SRGN – Serglycin in Homo sapiens [P10124]

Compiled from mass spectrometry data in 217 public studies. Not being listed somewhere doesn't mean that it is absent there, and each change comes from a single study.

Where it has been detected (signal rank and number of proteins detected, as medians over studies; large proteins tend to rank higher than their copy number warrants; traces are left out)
- platelets [#350 of 3300 (6 studies, 160 to 1100)]
- blood platelets [#290 of 1900 (3 studies, 78 to 1200)]
- spleen [#390 of 3200 (1 study)]
- white blood cells [#360 of 2100 (2 studies, 350 to 370)]
- blood serum [#230 of 470 (8 studies, middle half 180 to 280)]
- blood plasma [#280 of 570 (5 studies, 18 to 820)]
- mature monocyte-derived dendritic cells [#810 of 3800 (1 study)]
- blood neutrophils [#830 of 3900 (8 studies, middle half 690 to 1300)]
- thrombus [#640 of 2300 (1 study)]
- 3D bone model [#940 of 3300 (1 study)]
- H460 cells [#910 of 3000 (1 study)]
- Mono-Mac-6 cells [#1400 of 6000 (1 study)]
- monocyte-derived mature dendritic cells [#1100 of 3900 (1 study)]
- vertebra [#1400 of 5700 (1 study)]
- neutrophils [#1100 of 3200 (3 studies, 460 to 1100)]
- OCI-AML2 cells [#1400 of 5200 (2 studies)]
- cerebrospinal fluid [#640 of 1000 (5 studies, 360 to 1100)]
- low-density neutrophils [#1200 of 3200 (1 study)]
- KMS-34 cells [#1500 of 4700 (1 study)]
- AML cells [#1800 of 6300 (2 studies, 1200 to 2400)]
- MOLM-13 cells [#2000 of 7600 (2 studies)]
- NCI-H2030 cells [#1800 of 6200 (1 study)]
- MM6 cells [#1900 of 5900 (1 study)]
- blood outgrowth endothelial cells [#2300 of 8300 (1 study)]
- aortic endothelial cells [#2400 of 8600 (1 study)]
- PLB-985 cells [#2000 of 5900 (1 study)]
- pelvis [#1900 of 5400 (1 study)]
- THP-1 cells [#2100 of 6100 (9 studies, middle half 1500 to 3400)]
- monocytes [#1600 of 3400 (2 studies, 1400 to 1700)]
- liver endothelial cells [#2500 of 8400 (1 study)]
- brain endothelial cells [#2500 of 8500 (1 study)]
- endothelial colony forming cells [#2500 of 8300 (1 study)]
- NB4 cells [#2000 of 4900 (2 studies, 1200 to 2700)]
- HL-60 cells [#2100 of 5400 (3 studies, 740 to 2400)]
- PL-21 cells [#2200 of 5700 (1 study)]
- mature monocyte-derived dendritic cells (Homo sapiens with human herpesvirus 1) [#1800 of 3800 (1 study)]
- U937 cells [#2100 of 4900 (3 studies, 1700 to 3400)]
- skull [#2100 of 5100 (1 study)]
- peripheral blood AML blasts [#2200 of 5500 (1 study)]
- mature monocyte-derived dendritic cells (Homo sapiens with human herpesvirus 2) [#1900 of 3800 (1 study)]
- AML blasts [#2400 of 5800 (2 studies, 2300 to 2400)]
- ML-2 cells [#2400 of 5800 (1 study)]
- peripheral blood leukemia cells [#2400 of 5600 (3 studies, 2100 to 2500)]
- aortic smooth muscle cells [#2300 of 5300 (1 study)]
- RC-K8 cells [#2900 of 7800 (1 study)]
- coronary artery endothelial cells [#2300 of 4800 (2 studies, 1800 to 2800)]
- umbilical vein endothelial cells [#2600 of 6200 (2 studies, 1600 to 3600)]
- cardiac endothelial cells [#3100 of 8400 (1 study)]
- LP-1 cells [#3100 of 8100 (1 study)]
- leukemic stem/progenitor cells [#3000 of 7800 (1 study)]
- OCI-AML5 cells [#2600 of 5900 (1 study)]
- EA.hy926 cells [#3100 of 7900 (2 studies, 2600 to 3500)]
- CD8+ T cell clones [#1900 of 2800 (1 study)]
- MV4-11 cells [#2900 of 6300 (6 studies, 760 to 4500)]
- lung endothelial cells [#3300 of 8500 (1 study)]
- U-87 MG cells [#2700 of 5400 (2 studies, 940 to 4400)]
- OCI-AML3 cells [#2300 of 4100 (3 studies, 530 to 2500)]
- kidney endothelial cells [#3400 of 8500 (1 study)]
- bone marrow plasma cells [#2900 of 5900 (1 study)]
- monocyte-derived mature dendritic cells (Homo sapiens with Human alphaherpesvirus 1) [#2400 of 3900 (1 study)]
- monocyte-derived mature dendritic cells (Homo sapiens with Human alphaherpesvirus 2) [#2400 of 3900 (1 study)]
- SIG-M5 cells [#3000 of 5800 (1 study)]
- pelvis bone marrow [#2900 of 5500 (1 study)]
- T cells [#2600 of 4000 (1 study)]
- K562 cells [#3400 of 6900 (3 studies, 1800 to 5700)]
- HUVEC [#3600 of 7500 (4 studies, 2700 to 4400)]
- monocyte-derived macrophages [#3200 of 5900 (3 studies, 1000 to 3400)]
- LM2 cells [#3500 of 7400 (1 study)]
- MM.1S cells [#3200 of 5900 (5 studies, 830 to 3300)]
- MIA PaCa-2 cells [#3600 of 7700 (2 studies, 2800 to 4500)]
- vertebra bone marrow [#3100 of 5400 (1 study)]
- iPSC-derived microglia [#3500 of 6700 (2 studies, 3100 to 3800)]
- MEG-01 cells [#3700 of 7300 (2 studies, 3300 to 4000)]
- peripheral blood leukocytes [#2800 of 4100 (1 study)]
- cholangiocytes [#3800 of 7500 (1 study)]
- SKM-1 cells [#3500 of 6000 (1 study)]
- iPSC-derived macrophages [#4500 of 9100 (1 study)]
- MDA-MB-231 cells [#4200 of 7300 (3 studies, 1000 to 5500)]
- EOL-1 cells [#3800 of 5900 (1 study)]
- HMy2.C1R cells [#4400 of 7700 (1 study)]
- lung [#4600 of 8300 (2 studies, 3800 to 5500)]
- THP-1 macrophages [#3800 of 5600 (3 studies, 3300 to 4700)]
- JJN-3 cells [#4800 of 8400 (1 study)]
- lymphoma cell lines [#5200 of 9100 (1 study)]
- liver sinusoidal endothelial cells [#4500 of 6800 (1 study)]
- mobilized peripheral blood CD34+ cells [#4900 of 8300 (1 study)]
- OPM-2 cells [#4900 of 8100 (1 study)]
- OV81.2 cells [#4600 of 7200 (1 study)]
- A549 cells [#5300 of 8700 (2 studies, 5000 to 5700)]
- TEX cells [#4700 of 6800 (1 study)]
- 1BR3-hTERT cells [#5100 of 7400 (1 study)]
- colorectal tumor [#7000 of 10000 (1 study)]

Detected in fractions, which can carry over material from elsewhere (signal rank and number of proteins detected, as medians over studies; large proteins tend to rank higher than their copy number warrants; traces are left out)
- cardiac progenitor cells, extracellular vesicles [#8 of 960 (2 studies, 1 to 16)]
- hTERT-RPE1 cells, culture medium [#9 of 540 (1 study)]
- fibroblasts, culture medium [#38 of 1300 (1 study)]
- AC16 cells, extracellular vesicles [#65 of 2000 (1 study)]
- platelet releasate, secreted proteins [#19 of 170 (1 study)]
- THP-1 cells, culture medium [#75 of 2000 (1 study)]
- ASC52telo cells, extracellular vesicles [#100 of 3700 (1 study)]
- blood serum, peptide fraction [#21 of 140 (1 study)]
- platelets, secretome [#78 of 1900 (1 study)]
- THP-1 macrophages, culture medium [#66 of 1200 (1 study)]
- bone marrow mesenchymal stem cells, culture medium [#57 of 870 (1 study)]
- A549 cells, culture medium [#110 of 2900 (2 studies, 84 to 130)]
- MIA PaCa-2 cells, culture medium [#100 of 2500 (3 studies, 93 to 140)]
- HUVEC, culture medium [#120 of 3100 (1 study)]
- C91/PL cells, virions (Homo sapiens with Human T-lymphotropic virus 1) [#100 of 2100 (1 study)]
- MDA-MB-231 cells, extracellular vesicles [#110 of 1800 (3 studies, 1 to 340)]
- U937 cells, culture medium [#130 of 2100 (1 study)]
- MOLM-14 cells, extracellular vesicles [#160 of 2800 (1 study)]
- stem cells from human exfoliated deciduous teeth, culture medium [#170 of 2100 (1 study)]
- blood plasma, extracellular vesicles [#180 of 2000 (4 studies, 57 to 250)]
- MDA-MB-231 cells, culture medium [#220 of 2800 (2 studies, 210 to 240)]
- lung cancer cell lines, culture medium [#290 of 4100 (1 study)]
- bone marrow mesenchymal stromal cells, culture medium [#220 of 1900 (1 study)]
- blood serum, depleted of abundant proteins [#170 of 980 (4 studies, 140 to 290)]
- 3D bone model, culture medium [#260 of 2300 (1 study)]
- blood plasma, depleted of abundant proteins [#240 of 1900 (6 studies, 88 to 650)]
- platelets, extracellular vesicles [#140 of 570 (2 studies, 38 to 240)]
- MHCC97L cells, culture medium [#200 of 1100 (1 study)]
- dental pulp stem cells, culture medium [#290 of 2300 (1 study)]
- adipose-derived stem cells, culture medium [#160 of 700 (1 study)]
- pancreatic stellate cells, culture medium [#300 of 2100 (1 study)]
- A3.01 cells, extracellular vesicles [#190 of 770 (1 study)]
- natural killer cells, extracellular vesicles [#190 of 700 (1 study)]
- cancer-associated fibroblasts, culture medium [#510 of 4100 (1 study)]
- PLB-985 cells, extracellular vesicles [#340 of 1500 (1 study)]
- breast fibroblasts, extracellular vesicles [#320 of 1100 (1 study)]
- pancreatic cancer cell lines, culture medium [#650 of 4100 (1 study)]
- PLB-985 cells, extracellular vesicles (Homo sapiens with Aspergillus fumigatus) [#400 of 1500 (1 study)]
- pancreatic ductal adenocarcinoma cells, secretome [#580 of 3100 (1 study)]
- colorectal cancer cell lines, culture medium [#660 of 4100 (1 study)]
- mesenchymal stromal cells, extracellular vesicles [#490 of 2200 (1 study)]
- HBEC34-KT cells, culture medium [#400 of 1400 (1 study)]
- myotubes, culture medium [#650 of 2500 (1 study)]
- vascular smooth muscle cells, extracellular vesicles [#930 of 3900 (1 study)]
- adipose-derived mesenchymal stromal cells, culture medium [#1100 of 3700 (2 studies, 210 to 2000)]
- iPSC-derived cardiac fibroblast matrix, decellularized extracellular matrix [#1400 of 5700 (1 study)]
- A549 cells, early endosomes (Homo sapiens with Influenza A virus) [#2200 of 7400 (1 study)]

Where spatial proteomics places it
- plasma membrane [THP-1 cells]

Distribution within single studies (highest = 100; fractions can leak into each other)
- pleura cancer cell lines 100, thyroid cancer cells 31, haematopoietic and lymphoid cancer cell lines 20, central nervous system cancer cell lines 12, down to soft tissue cancer cell lines 3
- MM1 cells 100, Mono-Mac-6 cells 53, OCI-AML2 cells 49, MM6 cells 31, down to KG-1a cells 1
- CCRF-SB cells 100, COG-LL-356h cells 86, TMD5 cells 43, TALL-104 cells 40, down to DND-41 cells 3
- HUVEC 100
- NCI-H2030 cells 100, BLM cells 29, K562 cells 12
- NCI-H1437 cells culture medium 100, NCI-H23 cells culture medium 50, NCI-H1975 cells culture medium 11
- NOMO-1 cells 100
- fractions of MDA-MB-231 cells: small extracellular vesicles 100, large extracellular vesicles 69, motile vesicles 3, blebbisomes 1

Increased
- human A549-ACE2 cells | tubercidin vs DMSO, SARS-CoV infected | 1.7x (n=4)
- human ASC/TERT1 adipose-derived mesenchymal stem cells carrying an empty vector | osteogenic induction for 14 days vs growth medium (day 0), mock control cells | 3.7x (n=3)
- primary B cells isolated from human peripheral blood and cultured | EBV infection (4 days) vs uninfected | 1.8x (n=3)
- primary B cells isolated from human peripheral blood and cultured | EBV infection (7 days) vs uninfected | 3.1x (n=3)
- primary B cells isolated from human peripheral blood and cultured | EBV infection (14 days) vs uninfected | 6.9x (n=3)
- primary B cells isolated from human peripheral blood and cultured | EBV infection (28 days) vs uninfected | 7.5x (n=3)
- blood plasma fractions of elderly patients after depletion of abundant proteins | activated platelet-rich plasma vs platelet-poor plasma | 12x (n=32)
- primary human coronary artery endothelial cells cultured for 7 days | 1% O2 vs 20% O2 for 7 days | 2.2x (n=5)
- human HL-60 acute myeloid leukemia cells | venetoclax-azacitidine resistant subline vs parental | 1.9x (n=4)
- human iPSC-derived macrophages (KOLF2 line) differentiated in culture | LPS (6 h) vs unstimulated | 3.2x (n=3)
- human iPSC-derived macrophages (KOLF2 line) differentiated in culture | LPS (24 h) vs unstimulated | 5x (n=3)
- human iPSC-derived microglia-like cells | 1000 nM PTN vs untreated | 3.7x (n=4)
- human K562 leukemia cells | CDS2 knockout vs control sgRNA | 3.2x (n=4)
- lysosomes isolated by Lyso-IP from human K562 CRISPRi cells (total lysosomal extract) | ATP6V1E1 knockdown vs non-targeting control | 4.8x (n=3)
- human MDA-MB-231 breast cancer cells | palbociclib (7 days) vs DMSO, in serum-containing medium | 1.8x (n=2)
- human MDA-MB-231 breast cancer cells | palbociclib (7 days) vs DMSO, serum-free medium for the last 24 h | 1.6x (n=3)
- human MIA PaCa-2 pancreatic cancer cells | JPH203 plus MK-2206 vs JPH203 alone | 1.5x (n=3)
- in vitro polarized macrophages derived from blood monocytes of healthy donors | M1 polarization (LPS + IFN-gamma) vs M2 polarization (IL-4 + IL-13) | 3x (n=3)
- conditioned medium of immortalized Duchenne muscular dystrophy human myotubes | TGFb1 (20 ng/ml, 5 h) vs untreated, both with control siRNA | 2.8x (n=3)
- conditioned medium of immortalized Duchenne muscular dystrophy human myotubes | TGFb1 (20 ng/ml, 5 h) vs untreated, both with SETDB1 knockdown | 3.7x (n=3)
- human OCI-Ly8 diffuse large B cell lymphoma cells | EZH2 inhibitor vs DMSO | 1.8x (n=4)
- human OPM2 multiple myeloma cells | 3 nM carfilzomib (16 h) vs DMSO | 2x (n=3)
- human OV81.2 ovarian cancer cells | wheldone (1 µM, 24 h) vs DMSO | 2x (n=3)
- primary human umbilical vein endothelial cells (HUVEC) | 1 mM glyoxal (48 h) vs untreated | 1.5x (n=4)
- tissue-engineered human veins | reconditioning with whole blood vs decellularized | 9.9x (n=15)

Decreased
- human A549 lung epithelial cells | A. baumannii outer membrane vesicles (100 μg/ml, 3 h) vs PBS | 7x (n=5)
- human A549-ACE2 cells | DZNep vs vehicle, SARS-CoV infected | quantified only in SARS-CoV vehicle (n=4)
- adrenal gland tissue from children | adrenocortical tumour vs normal adrenal tissue | 1.8x (n=32)
- purified blood neutrophil granulocytes from humans | chronic granulomatous disease vs healthy | 1.8x (n=5)
- large extracellular vesicles isolated from blood plasma of healthy adults | 7 days storage vs immediate processing, citrate tube | quantified only in Citrate 0 d (n=3)
- serum of patients undergoing elective major surgery | end of surgery vs before surgery | 2.1x (n=20)
- concentrated conditioned medium of human bone marrow-derived multipotent stromal cells cultured in serum-free medium | CHIR99021 plus IFN-gamma vs untreated | 1.6x (n=4)
- concentrated conditioned medium of human bone marrow-derived multipotent stromal cells cultured in serum-free medium | CHIR99021 plus IFN-gamma vs IFN-gamma alone | 1.6x (n=4)
- conditioned basal media from primary human coronary artery smooth muscle cells | wild-type anastellin (30 µM, 24 h) vs untreated | quantified only in control (n=3)
- secretome of human fallopian tube secretory epithelial cells expanded in culture from tubal tissue | 5 µM clomiphene citrate (24 h) vs untreated | 1.6x (n=3)
- human HMC3 microglial cells | narciclasine (24 h) vs DMSO | 3.2x (n=3)
- human HMC3 microglial cells | Torin2 (24 h) vs DMSO | 1.7x (n=3)
- culture medium of human kidney PDGFRβ+ mesenchymal cells | TGF-β1 (48 h) vs untreated | 1.5x (n=3)
- culture medium of human kidney PDGFRβ+ mesenchymal cells | TGF-β1 (96 h) vs untreated | 2.1x (n=3)
- lung tissue of non-small cell lung cancer patients | lung tumor vs normal tumor-adjacent tissue | 1.6x (n=25)
- conditioned medium of human LX-2 hepatic stellate cell line | TGF-β1 vs untreated | 1.9x (n=4)
- IL-2 expanded human MAIT cells isolated from blood and cultured | stimulation (anti-CD3/CD28, IL-12, IL-18, 18 h) vs IL-2 only | 2.5x (n=4)
- serum-free culture medium of human MDA-MB-231 breast cancer cells | palbociclib (7 days) vs DMSO | 2.4x (n=3)
- extracellular vesicles secreted by human MOLM-14 acute myeloid leukemia cells | 100 nM crenolanib vs DMSO control | 6.7x (n=3)
- extracellular vesicles secreted by human MOLM-14 acute myeloid leukemia cells | 10 nM crenolanib plus 50 nM HPI-1 vs DMSO control | 5x (n=3)
- human monocyte-derived M1 macrophages (M-CSF differentiated, then LPS and IFN-γ for 2 days) | extracellular ORF8 (48 h) vs mock | 1.6x (n=3)
- human NCI-H1944 lung adenocarcinoma cells | IFN-γ (24 h) vs no IFN-γ, both with negative control siRNA | 1.4x (n=3)
- human NCI-H1944 lung adenocarcinoma cells | IFN-γ (48 h) vs no IFN-γ, both with negative control siRNA | 1.4x (n=3)
- human NCI-H1944 lung adenocarcinoma cells | IFN-γ (24 h) vs no IFN-γ, both with PTP4A1 siRNA | 1.5x (n=3)
- human NCI-H2030 lung cancer cells | CDS2 knockout vs control sgRNA | 1.5x (n=4)
- human pancreatic ductal adenocarcinoma cells | sotorasib (3 days) vs DMSO | 2.1x (n=3)
- in vitro differentiated human SGBS adipocytes | 10 µM TBBPA vs DMSO (4 days) | 2x (n=4)
- in vitro differentiated human SGBS adipocytes | 10 µM TBBPS vs DMSO (4 days) | 2.9x (n=4)
- human THP-1 cells | Semliki Forest virus infection vs mock | 5.2x (n=4)
- culture supernatant of human THP-1 cells | TNF plus cycloheximide (4 h) vs before treatment | 2.4x (n=4)
- culture supernatant of human THP-1 cells | TNF plus cycloheximide (24 h) vs before treatment | 5.2x (n=4)
- human THP-1 cells | DYRK1A inhibitor SM13797 (24 h) vs DMSO | 1.3x (n=3)
- PMA-differentiated human THP-1 macrophages | MVA infection (4 h) vs mock-infected (4 h) | 1.9x (n=2)
- PMA-differentiated human THP-1 macrophages | MVA infection (12 h) vs mock-infected (12 h) | 1.4x (n=2)
- PMA-differentiated human THP-1 macrophages | MVA infection with cytosine arabinoside (12 h) vs mock-infected (12 h) | 1.3x (n=2)
- secretome (serum-free conditioned medium) of PMA-differentiated human THP-1 macrophages | SRGN knockout vs wild type, both resting M0 | quantified only in WT M0 (n=3)
- secretome (serum-free conditioned medium) of PMA-differentiated human THP-1 macrophages | SRGN knockout vs wild type, both M1 polarized | quantified only in WT M1 (n=3)
- secretome (serum-free conditioned medium) of PMA-differentiated human THP-1 macrophages | SRGN knockout vs wild type, both M2 polarized | quantified only in WT M2 (n=3)
- PMA-differentiated human THP-1 macrophages vs human THP-1 cells | PMA-differentiated M0 macrophages vs undifferentiated THP-1 monocytes | 1.5x (n=3)
- culture supernatant of human U937 cells | TNF plus Smac mimetic plus IDN-6556 (3 h) vs untreated | 2.3x (n=4)
- culture supernatant of human U937 cells | IDN-6556 added to TNF plus Smac mimetic (3 h) | 2.9x (n=4)
- culture supernatant of human U937 cells | TNF plus Smac mimetic plus IDN-6556 (7 h) vs untreated | 13x (n=4)
- culture supernatant of human U937 cells | IDN-6556 added to TNF plus Smac mimetic (7 h) | 9.6x (n=4)

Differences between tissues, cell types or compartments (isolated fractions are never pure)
- Homo sapiens A549 cells | late vs early endosomes, infected without amphotericin B | 2.2x lower (n=3)
- Homo sapiens cardiac progenitor cells extracellular vesicles | P1 subpopulation vs unfractionated bulk sEVs | 120x lower (n=4)
- Homo sapiens cardiac progenitor cells extracellular vesicles | P2 subpopulation vs unfractionated bulk sEVs | 4.6x higher (n=4)
- Homo sapiens cardiac progenitor cells extracellular vesicles | P3 subpopulation vs unfractionated bulk sEVs | 2.8x higher (n=4)
- small extracellular vesicles from human cardiac progenitor cell cultures, SEC-separated | P1 vs P2 subpopulation | 530x lower (n=4)
- Homo sapiens CD4+ T cells | membrane/organelle fraction vs cytosol, resting cells | 3.3x higher (n=3)
- Homo sapiens | HUVECs vs iPSCs | quantified only in HUVEC (n=3)
- Homo sapiens | low-density vs normal-density neutrophils, both from G-CSF-treated donors | 3.9x lower (n=6)
- extracellular vesicles from human MDA-MB-231 breast cancer cells | MoVes vs small EVs | 38x lower (n=3)
- serum-free conditioned medium of human MRC5 lung fibroblasts | extracellular vesicle fraction vs soluble factor fraction | 6.2x higher (n=5)
- Homo sapiens | skull vs vertebra | 1.6x lower (n=15)